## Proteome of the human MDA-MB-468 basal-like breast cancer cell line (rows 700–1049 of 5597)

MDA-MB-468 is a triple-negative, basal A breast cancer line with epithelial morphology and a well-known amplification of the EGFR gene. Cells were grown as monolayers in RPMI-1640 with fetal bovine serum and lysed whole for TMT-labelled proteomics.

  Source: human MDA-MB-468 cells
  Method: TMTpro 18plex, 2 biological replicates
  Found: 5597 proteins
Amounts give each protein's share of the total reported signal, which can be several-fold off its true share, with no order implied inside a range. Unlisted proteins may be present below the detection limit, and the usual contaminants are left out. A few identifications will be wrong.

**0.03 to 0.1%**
Gene,Accession,Protein
ABCF2,Q9UG63,ATP-binding cassette sub-family F member 2
ACADM,P11310,"Medium-chain specific acyl-CoA dehydrogenase, mitochondrial"
ACIN1,Q9UKV3,Apoptotic chromatin condensation inducer in the nucleus
ACSL1,P33121,Long-chain-fatty-acid--CoA ligase 1
ADH5,P11766,Alcohol dehydrogenase class-3
AKR1B1,P15121,Aldo-keto reductase family 1 member B1
ALDH1A1,P00352,Aldehyde dehydrogenase 1A1
ANK3,Q12955,Ankyrin-3
AP2A2,O94973,AP-2 complex subunit alpha-2
ARHGAP29,Q52LW3,Rho GTPase-activating protein 29
ARHGEF2,Q92974,Rho guanine nucleotide exchange factor 2
ARMT1,Q9H993,Damage-control phosphatase ARMT1
ATP5PO,P48047,"ATP synthase peripheral stalk subunit OSCP, mitochondrial"
ATP6V1C1,P21283,V-type proton ATPase subunit C 1
BMS1,Q14692,Ribosome biogenesis protein BMS1 homolog
BRIX1,Q8TDN6,Ribosome biogenesis protein BRX1 homolog
BTAF1,O14981,TATA-binding protein-associated factor 172
BTF3,P20290,Transcription factor BTF3
CARMIL1,Q5VZK9,F-actin-uncapping protein LRRC16A
CARS1,P49589,"Cysteine--tRNA ligase, cytoplasmic"
CAST,P20810,Calpastatin
CCDC6,Q16204,Coiled-coil domain-containing protein 6
CDK1,P06493,Cyclin-dependent kinase 1
CHERP,Q8IWX8,Calcium homeostasis endoplasmic reticulum protein
CLPX,O76031,"ATP-dependent clpX-like chaperone, mitochondrial"
CPD,O75976,Carboxypeptidase D
CPSF3,Q9UKF6,Cleavage and polyadenylation specificity factor subunit 3
CPT2,P23786,"Carnitine O-palmitoyltransferase 2, mitochondrial"
CTPS2,Q9NRF8,CTP synthase 2
CUL1,Q13616,Cullin-1
CUL4A,Q13619,Cullin-4A
DDOST,P39656,Dolichyl-diphosphooligosaccharide--protein glycosyltransferase 48 kDa subunit
DDX10,Q13206,Probable ATP-dependent RNA helicase DDX10
DHX29,Q7Z478,ATP-dependent RNA helicase DHX29
DIS3,Q9Y2L1,Exosome complex exonuclease RRP44
DKC1,O60832,H/ACA ribonucleoprotein complex subunit DKC1
DNPEP,Q9ULA0,Aspartyl aminopeptidase
DRG2,P55039,Developmentally-regulated GTP-binding protein 2
EBNA1BP2,Q99848,Probable rRNA-processing protein EBP2
EEF1B2,P24534,Elongation factor 1-beta
EIF2S3,P41091,Eukaryotic translation initiation factor 2 subunit 3
EIF3L,Q9Y262,Eukaryotic translation initiation factor 3 subunit L
EIF4A1,P60842,Eukaryotic initiation factor 4A-I
ELP1,O95163,Elongator complex protein 1
ERI3,O43414,ERI1 exoribonuclease 3
ETFA,P13804,"Electron transfer flavoprotein subunit alpha, mitochondrial"
EXOC2,Q96KP1,Exocyst complex component 2
EXOC4,Q96A65,Exocyst complex component 4
EXOC7,Q9UPT5,Exocyst complex component 7
EXOSC10,Q01780,Exosome complex component 10
FAM120A,Q9NZB2,Constitutive coactivator of PPAR-gamma-like protein 1
FKBP15,Q5T1M5,FK506-binding protein 15
FLOT1,O75955,Flotillin-1
FOCAD,Q5VW36,Focadhesin
G3BP1,Q13283,Ras GTPase-activating protein-binding protein 1
GALNT7,Q86SF2,N-acetylgalactosaminyltransferase 7
GAPVD1,Q14C86,GTPase-activating protein and VPS9 domain-containing protein 1
GGCT,O75223,Gamma-glutamylcyclotransferase
GLO1,Q04760,Lactoylglutathione lyase
GOT1,P17174,"Aspartate aminotransferase, cytoplasmic"
H2BC20P,Q6DN03,Putative histone H2B type 2-C
HBS1L,Q9Y450,HBS1-like protein
HEXB,P07686,Beta-hexosaminidase subunit beta
HMGN1,P05114,Non-histone chromosomal protein HMG-14
HNRNPA1L2,Q32P51,Heterogeneous nuclear ribonucleoprotein A1-like 2
HSPA14,Q0VDF9,Heat shock 70 kDa protein 14
HTATSF1,O43719,17S U2 SnRNP complex component HTATSF1
IDE,P14735,Insulin-degrading enzyme
IGF2BP3,O00425,Insulin-like growth factor 2 mRNA-binding protein 3
KIF13B,Q9NQT8,Kinesin-like protein KIF13B
KYNU,Q16719,Kynureninase
LAD1,O00515,Ladinin-1
LIMA1,Q9UHB6,LIM domain and actin-binding protein 1
MAPK13,O15264,Mitogen-activated protein kinase 13
MARCKS,P29966,Myristoylated alanine-rich C-kinase substrate
MDC1,Q14676,Mediator of DNA damage checkpoint protein 1
ME2,P23368,"NAD-dependent malic enzyme, mitochondrial"
MON2,Q7Z3U7,Protein MON2 homolog
MRE11,P49959,Double-strand break repair protein MRE11
MRPL11,Q9Y3B7,Large ribosomal subunit protein uL11m
MTA2,O94776,Metastasis-associated protein MTA2
MVD,P53602,Diphosphomevalonate decarboxylase
NDUFV1,P49821,"NADH dehydrogenase [ubiquinone] flavoprotein 1, mitochondrial"
NEMF,O60524,Ribosome quality control complex subunit NEMF
NHERF1,O14745,Na(+)/H(+) exchange regulatory cofactor NHE-RF1
NOC2L,Q9Y3T9,Nucleolar complex protein 2 homolog
NOP58,Q9Y2X3,Nucleolar protein 58
NUDC,Q9Y266,Nuclear migration protein nudC
PADI2,Q9Y2J8,Protein-arginine deiminase type-2
PAFAH1B1,P43034,Platelet-activating factor acetylhydrolase IB subunit beta
PAPOLA,P51003,Poly(A) polymerase alpha
PCID2,Q5JVF3,PCI domain-containing protein 2
PCK2,Q16822,"Phosphoenolpyruvate carboxykinase [GTP], mitochondrial"
PDHB,P11177,"Pyruvate dehydrogenase E1 component subunit beta, mitochondrial"
PDXDC1,Q6P996,Pyridoxal-dependent decarboxylase domain-containing protein 1
PEBP1,P30086,Phosphatidylethanolamine-binding protein 1
PGP,A6NDG6,Glycerol-3-phosphate phosphatase
PHB1,P35232,Prohibitin 1
PHF3,Q92576,PHD finger protein 3
PITRM1,Q5JRX3,"Presequence protease, mitochondrial"
PLS1,Q14651,Plastin-1
POLD3,Q15054,DNA polymerase delta subunit 3
PPCS,Q9HAB8,Phosphopantothenate--cysteine ligase
PPIH,O43447,Peptidyl-prolyl cis-trans isomerase H
PRDX5,P30044,"Peroxiredoxin-5, mitochondrial"
PRKCD,Q05655,Protein kinase C delta type
PRP4K,Q13523,Serine/threonine-protein kinase PRP4 homolog
PSIP1,O75475,PC4 and SFRS1-interacting protein
PSME3,P61289,Proteasome activator complex subunit 3
PSME4,Q14997,Proteasome activator complex subunit 4
PTGES3,Q15185,Prostaglandin E synthase 3
RCN1,Q15293,Reticulocalbin-1
RO60,P10155,RNA-binding protein RO60
RPL13A,P40429,Large ribosomal subunit protein uL13
RPL17,P18621,Large ribosomal subunit protein uL22
RPL5,P46777,Large ribosomal subunit protein uL18
RPN2,P04844,Dolichyl-diphosphooligosaccharide--protein glycosyltransferase subunit 2
RPP30,P78346,Ribonuclease P protein subunit p30
RPS5,P46782,Small ribosomal subunit protein uS7
RPS7,P62081,Small ribosomal subunit protein eS7
RPS8,P62241,Small ribosomal subunit protein eS8
SEC23B,Q15437,Protein transport protein Sec23B
SEC63,Q9UGP8,Translocation protein SEC63 homolog
SF1,Q15637,Splicing factor 1
SHTN1,A0MZ66,Shootin-1
SIN3A,Q96ST3,Paired amphipathic helix protein Sin3a
SKP1,P63208,S-phase kinase-associated protein 1
SLC12A2,P55011,Solute carrier family 12 member 2
SLC1A5,Q15758,Neutral amino acid transporter B(0)
SLC25A24,Q6NUK1,Mitochondrial adenyl nucleotide antiporter SLC25A24
SMU1,Q2TAY7,WD40 repeat-containing protein SMU1
SPTBN2,O15020,"Spectrin beta chain, non-erythrocytic 2"
SRP68,Q9UHB9,Signal recognition particle subunit SRP68
STAG2,Q8N3U4,Cohesin subunit SA-2
STAU1,O95793,Double-stranded RNA-binding protein Staufen homolog 1
TAOK3,Q9H2K8,Serine/threonine-protein kinase TAO3
TBL3,Q12788,Transducin beta-like protein 3
TIMM44,O43615,Mitochondrial import inner membrane translocase subunit TIM44
TKFC,Q3LXA3,Triokinase/FMN cyclase
TPMT,P51580,Thiopurine S-methyltransferase
TRIM25,Q14258,E3 ubiquitin/ISG15 ligase TRIM25
TRIP13,Q15645,Pachytene checkpoint protein 2 homolog
UMPS,P11172,Uridine 5'-monophosphate synthase
URB2,Q14146,Unhealthy ribosome biogenesis protein 2 homolog
UTP15,Q8TED0,U3 small nucleolar RNA-associated protein 15 homolog

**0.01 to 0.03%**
Gene name,Accession,Protein
ABCC3,O15438,ATP-binding cassette sub-family C member 3
ACAA2,P42765,"3-ketoacyl-CoA thiolase, mitochondrial"
ACAD9,Q9H845,"Complex I assembly factor ACAD9, mitochondrial"
ACOT1,Q86TX2,Acyl-coenzyme A thioesterase 1
ACTR2,P61160,Actin-related protein 2
AHNAK2,Q8IVF2,Protein AHNAK2
AIMP2,Q13155,Aminoacyl tRNA synthase complex-interacting multifunctional protein 2
AK2,P54819,"Adenylate kinase 2, mitochondrial"
ANP32B,Q92688,Acidic leucine-rich nuclear phosphoprotein 32 family member B
ANXA11,P50995,Annexin A11
ANXA3,P12429,Annexin A3
ANXA6,P08133,Annexin A6
AP1M2,Q9Y6Q5,AP-1 complex subunit mu-2
AP3M1,Q9Y2T2,AP-3 complex subunit mu-1
APEX1,P27695,DNA repair nuclease/redox regulator APEX1
ARF6,P62330,ADP-ribosylation factor 6
ARFGAP2,Q8N6H7,ADP-ribosylation factor GTPase-activating protein 2
ARFGAP3,Q9NP61,ADP-ribosylation factor GTPase-activating protein 3
ATXN10,Q9UBB4,Ataxin-10
BAIAP2L1,Q9UHR4,BAR/IMD domain-containing adapter protein 2-like 1
BCCIP,Q9P287,BRCA2 and CDKN1A-interacting protein
BLVRA,P53004,Biliverdin reductase A
CAPZB,P47756,F-actin-capping protein subunit beta
CDC42BPB,Q9Y5S2,Serine/threonine-protein kinase MRCK beta
CDC5L,Q99459,Cell division cycle 5-like protein
CENPF,P49454,Centromere protein F
CHMP4B,Q9H444,Charged multivesicular body protein 4b
CHORDC1,Q9UHD1,Cysteine and histidine-rich domain-containing protein 1
CLIC4,Q9Y696,Chloride intracellular channel protein 4
CLIP1,P30622,CAP-Gly domain-containing linker protein 1
CNDP2,Q96KP4,Cytosolic non-specific dipeptidase
COPS2,P61201,COP9 signalosome complex subunit 2
CRNKL1,Q9BZJ0,Crooked neck-like protein 1
CSK,P41240,Tyrosine-protein kinase CSK
CUL5,Q93034,Cullin-5
CYCS,P99999,Cytochrome c
CYFIP1,Q7L576,Cytoplasmic FMR1-interacting protein 1
DDX24,Q9GZR7,ATP-dependent RNA helicase DDX24
DDX47,Q9H0S4,Probable ATP-dependent RNA helicase DDX47
DERA,Q9Y315,Deoxyribose-phosphate aldolase
DHCR7,Q9UBM7,7-dehydrocholesterol reductase
DHX36,Q9H2U1,ATP-dependent DNA/RNA helicase DHX36
DIDO1,Q9BTC0,Death-inducer obliterator 1
DLD,P09622,"Dihydrolipoyl dehydrogenase, mitochondrial"
DNAJA1,P31689,DnaJ homolog subfamily A member 1
EDF1,O60869,Endothelial differentiation-related factor 1
EED,O75530,Polycomb protein EED
EEF1E1,O43324,Eukaryotic translation elongation factor 1 epsilon-1
EIF3F,O00303,Eukaryotic translation initiation factor 3 subunit F
EIF3J,O75822,Eukaryotic translation initiation factor 3 subunit J
EPS15L1,Q9UBC2,Epidermal growth factor receptor substrate 15-like 1
ERO1A,Q96HE7,ERO1-like protein alpha
FDPS,P14324,Farnesyl pyrophosphate synthase
FLOT2,Q14254,Flotillin-2
GAK,O14976,Cyclin-G-associated kinase
GBF1,Q92538,Golgi-specific brefeldin A-resistance guanine nucleotide exchange factor 1
GFM1,Q96RP9,"Elongation factor G, mitochondrial"
GLMN,Q92990,Glomulin
GNL3L,Q9NVN8,Guanine nucleotide-binding protein-like 3-like protein
GOLGA2,Q08379,Golgin subfamily A member 2
GPD1L,Q8N335,Glycerol-3-phosphate dehydrogenase 1-like protein
GPT2,Q8TD30,Alanine aminotransferase 2
GTF3C4,Q9UKN8,General transcription factor 3C polypeptide 4
H1-10,Q92522,Histone H1.10
HDGF,P51858,Hepatoma-derived growth factor
HECTD1,Q9ULT8,E3 ubiquitin-protein ligase HECTD1
HERC2,O95714,E3 ubiquitin-protein ligase HERC2
HMCES,Q96FZ2,Abasic site processing protein HMCES
HNRNPH3,P31942,Heterogeneous nuclear ribonucleoprotein H3
HSD17B12,Q53GQ0,Very-long-chain 3-oxoacyl-CoA reductase
HSDL2,Q6YN16,Hydroxysteroid dehydrogenase-like protein 2
IDH3B,O43837,"Isocitrate dehydrogenase [NAD] subunit beta, mitochondrial"
IDI1,Q13907,Isopentenyl-diphosphate Delta-isomerase 1
ITGAV,P06756,Integrin alpha-V
KNTC1,P50748,Kinetochore-associated protein 1
LAP3,P28838,Cytosol aminopeptidase
LGALS1,P09382,Galectin-1
LIG1,P18858,DNA ligase 1
LIG3,P49916,DNA ligase 3
LMAN2,Q12907,Vesicular integral-membrane protein VIP36
LNPEP,Q9UIQ6,Leucyl-cystinyl aminopeptidase
LRRC40,Q9H9A6,Leucine-rich repeat-containing protein 40
LSS,P48449,Lanosterol synthase
MAGED2,Q9UNF1,Melanoma-associated antigen D2
MAP2K1,Q02750,Dual specificity mitogen-activated protein kinase kinase 1
MAT2A,P31153,S-adenosylmethionine synthase isoform type-2
METAP2,P50579,Methionine aminopeptidase 2
MIF,P14174,Macrophage migration inhibitory factor
MMS19,Q96T76,MMS19 nucleotide excision repair protein homolog
MORC2,Q9Y6X9,ATPase MORC2
MRPS27,Q92552,Small ribosomal subunit protein mS27
MRPS31,Q92665,Small ribosomal subunit protein mS31
MSN,P26038,Moesin
MTOR,P42345,Serine/threonine-protein kinase mTOR
MYO9B,Q13459,Unconventional myosin-IXb
NAA50,Q9GZZ1,N-alpha-acetyltransferase 50
NAXE,Q8NCW5,NAD(P)H-hydrate epimerase
NBAS,A2RRP1,NBAS subunit of NRZ tethering complex
NCAPD3,P42695,Condensin-2 complex subunit D3
NCBP1,Q09161,Nuclear cap-binding protein subunit 1
NCEH1,Q6PIU2,Neutral cholesterol ester hydrolase 1
NDC1,Q9BTX1,Nucleoporin NDC1
NDUFA9,Q16795,"NADH dehydrogenase [ubiquinone] 1 alpha subcomplex subunit 9, mitochondrial"
NDUFV2,P19404,"NADH dehydrogenase [ubiquinone] flavoprotein 2, mitochondrial"
NME1,P15531,Nucleoside diphosphate kinase A
NME2,P22392,Nucleoside diphosphate kinase B
NOC3L,Q8WTT2,Nucleolar complex protein 3 homolog
NOL11,Q9H8H0,Nucleolar protein 11
NUDT21,O43809,Cleavage and polyadenylation specificity factor subunit 5
NUP107,P57740,Nuclear pore complex protein Nup107
NUP153,P49790,Nuclear pore complex protein Nup153
NUP210,Q8TEM1,Nuclear pore membrane glycoprotein 210
OAS3,Q9Y6K5,2'-5'-oligoadenylate synthase 3
OGA,O60502,Protein O-GlcNAcase
PAFAH1B3,Q15102,Platelet-activating factor acetylhydrolase IB subunit alpha1
PAK1IP1,Q9NWT1,p21-activated protein kinase-interacting protein 1
PAK2,Q13177,Serine/threonine-protein kinase PAK 2
PAPSS2,O95340,Bifunctional 3'-phosphoadenosine 5'-phosphosulfate synthase 2
PARP14,Q460N5,Protein mono-ADP-ribosyltransferase PARP14
PDHX,O00330,"Pyruvate dehydrogenase protein X component, mitochondrial"
PDK3,Q15120,"[Pyruvate dehydrogenase (acetyl-transferring)] kinase isozyme 3, mitochondrial"
PFKL,P17858,"ATP-dependent 6-phosphofructokinase, liver type"
PGAM5,Q96HS1,"Serine/threonine-protein phosphatase PGAM5, mitochondrial"
PHLDA2,Q53GA4,Pleckstrin homology-like domain family A member 2
PI4KA,P42356,Phosphatidylinositol 4-kinase alpha
PKN2,Q16513,Serine/threonine-protein kinase N2
PLOD2,O00469,"Procollagen-lysine,2-oxoglutarate 5-dioxygenase 2"
PLRG1,O43660,Pleiotropic regulator 1
PLXNB2,O15031,Plexin-B2
PNN,Q9H307,Pinin
POR,P16435,NADPH--cytochrome P450 reductase
PPIF,P30405,"Peptidyl-prolyl cis-trans isomerase F, mitochondrial"
PPM1G,O15355,Protein phosphatase 1G
PPP4R1,Q8TF05,Serine/threonine-protein phosphatase 4 regulatory subunit 1
PRMT5,O14744,Protein arginine N-methyltransferase 5
PRRC2A,P48634,Protein PRRC2A
PSMA4,P25789,Proteasome subunit alpha type-4
PSMA7,O14818,Proteasome subunit alpha type-7
PSMC1,P62191,26S proteasome regulatory subunit 4
PSMC4,P43686,26S proteasome regulatory subunit 6B
PSMC5,P62195,26S proteasome regulatory subunit 8
PSMC6,P62333,26S proteasome regulatory subunit 10B
PSMD14,O00487,26S proteasome non-ATPase regulatory subunit 14
PSMD5,Q16401,26S proteasome non-ATPase regulatory subunit 5
PSMD6,Q15008,26S proteasome non-ATPase regulatory subunit 6
PTCD3,Q96EY7,Small ribosomal subunit protein mS39
PTPRF,P10586,Receptor-type tyrosine-protein phosphatase F
PUM3,Q15397,Pumilio homolog 3
PWP2,Q15269,Periodic tryptophan protein 2 homolog
RAB6A,P20340,Ras-related protein Rab-6A
RABGAP1,Q9Y3P9,Rab GTPase-activating protein 1
RBM34,P42696,RNA-binding protein 34
RCC2,Q9P258,Protein RCC2
RNMT,O43148,mRNA cap guanine-N(7) methyltransferase
RPAP3,Q9H6T3,RNA polymerase II-associated protein 3
RPL14,P50914,Large ribosomal subunit protein eL14
RPL15,P61313,Large ribosomal subunit protein eL15
RPL18A,Q02543,Large ribosomal subunit protein eL20
RPL21,P46778,Large ribosomal subunit protein eL21
RPL23A,P62750,Large ribosomal subunit protein uL23
RPL32,P62910,Large ribosomal subunit protein eL32
RPS17,P08708,Small ribosomal subunit protein eS17
RPS18,P62269,Small ribosomal subunit protein uS13
RPS6,P62753,Small ribosomal subunit protein eS6
RPS6KA1,Q15418,Ribosomal protein S6 kinase alpha-1
RPTOR,Q8N122,Regulatory-associated protein of mTOR
S100A16,Q96FQ6,Protein S100-A16
S100A8,P05109,Protein S100-A8
SART1,O43290,U4/U6.U5 tri-snRNP-associated protein 1
SCYL1,Q96KG9,N-terminal kinase-like protein
SCYL2,Q6P3W7,SCY1-like protein 2
SDF4,Q9BRK5,45 kDa calcium-binding protein
SEC61A1,P61619,Protein transport protein Sec61 subunit alpha isoform 1
SEPTIN7,Q16181,Septin-7
SKIC2,Q15477,Superkiller complex protein 2
SLC25A13,Q9UJS0,"Electrogenic aspartate/glutamate antiporter SLC25A13, mitochondrial"
SMS,P52788,Spermine synthase
SNW1,Q13573,SNW domain-containing protein 1
SNX1,Q13596,Sorting nexin-1
SON,P18583,Protein SON
SUB1,P53999,Activated RNA polymerase II transcriptional coactivator p15
TBC1D15,Q8TC07,TBC1 domain family member 15
TBC1D9B,Q66K14,TBC1 domain family member 9B
TBCE,Q15813,Tubulin-specific chaperone E
TBRG4,Q969Z0,FAST kinase domain-containing protein 4
TCERG1,O14776,Transcription elongation regulator 1
TK1,P04183,"Thymidine kinase, cytosolic"
TSG101,Q99816,Tumor susceptibility gene 101 protein
TTK,P33981,Dual specificity protein kinase TTK
TUFM,P49411,"Elongation factor Tu, mitochondrial"
TXNDC12,O95881,Thioredoxin domain-containing protein 12
TXNL1,O43396,Thioredoxin-like protein 1
UBAP2L,Q14157,Ubiquitin-associated protein 2-like
UBE2L3,P68036,Ubiquitin-conjugating enzyme E2 L3
UBE4A,Q14139,Ubiquitin conjugation factor E4 A
UBTF,P17480,Nucleolar transcription factor 1
UFL1,O94874,E3 UFM1-protein ligase 1
UGP2,Q16851,UTP--glucose-1-phosphate uridylyltransferase
UPF2,Q9HAU5,Regulator of nonsense transcripts 2
VASP,P50552,Vasodilator-stimulated phosphoprotein
VWA8,A3KMH1,von Willebrand factor A domain-containing protein 8
XPO7,Q9UIA9,Exportin-7
YES1,P07947,Tyrosine-protein kinase Yes
ZMYM4,Q5VZL5,Zinc finger MYM-type protein 4
ZPR1,O75312,Zinc finger protein ZPR1